At4g05090 (Putative 3'(2'),5'-bisphosphate nucleotidase, mitochondrial) in Arabidopsis thaliana

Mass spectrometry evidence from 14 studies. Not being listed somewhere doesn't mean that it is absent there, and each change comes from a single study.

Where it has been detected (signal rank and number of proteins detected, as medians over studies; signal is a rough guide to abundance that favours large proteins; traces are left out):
* whole plant	rank 1900 of 7300 (2 studies, 1300 to 2500)
* leaf	rank 1600 of 3000 (4 studies, 1400 to 2100)
* shoot	rank 2600 of 4800 (2 studies, 1100 to 4100)
* seedling	rank 3000 of 6200 (4 studies, 2300 to 4000)

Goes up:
* whole seedlings of Arabidopsis thaliana Col-0 grown 3 days in the dark | 24 h white light vs 0 h (etiolated) | 1.5x (n=3)
* whole seedlings of Arabidopsis thaliana Col-0 grown 3 days in the dark | 72 h white light vs 0 h (etiolated) | 1.8x (n=3)
* whole seedlings of Arabidopsis thaliana Col-0 grown 3 days in the dark | 96 h white light vs 0 h (etiolated) | 1.7x (n=3)
* Arabidopsis thaliana Col-0 plants | nitrogen starvation vs control with nitrogen | 3.6x (n=4)

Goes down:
* shoots of 14-day-old Arabidopsis thaliana seedlings grown on MS Gelzan plates | proUBQ10::sfGFP-MfnG (OMY-producing) vs wild type | 1.7x (n=3)